## Gallus gallus HOOK3 (Uncharacterized protein)

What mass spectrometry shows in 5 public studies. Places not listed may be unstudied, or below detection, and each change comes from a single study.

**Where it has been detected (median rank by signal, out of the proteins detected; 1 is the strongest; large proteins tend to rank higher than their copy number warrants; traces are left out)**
• embryonic fibroblasts; no. 630 of 2300 (1 study)
• midbrain; no. 1500 of 5800 (1 study)
• brain; no. 2100 of 6300 (1 study)
• DT40 cells; no. 2100 of 6100 (1 study)
• chondrogenic micromass culture; no. 3800 of 5900 (1 study)

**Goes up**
• day 15 vs day 1 of chondrogenic culture — chondrogenic micromass cultures from chicken embryonic limb bud chondroprogenitor cells — 2.7× (n=3)
• day 6 vs day 1 of chondrogenic culture — chondrogenic micromass cultures from chicken embryonic limb bud chondroprogenitor cells — 1.6× (n=3)

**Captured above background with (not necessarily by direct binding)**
• anti-GFP pull-down of PCM1-GFP vs IgG control pull-down — pull-downs of centriolar satellites from sucrose gradient fractions of chicken DT40 cells expressing PCM1-GFP — quantified only in anti-GFP PCM1 (n=5)
• anti-GFP pull-down of PCM1-GFP vs IgG control pull-down, in CEP152 knockout cells — pull-downs of centriolar satellites from sucrose gradient fractions of chicken CEP152 knockout DT40 cells expressing PCM1-GFP — quantified only in anti-GFP PCM1 (n=3)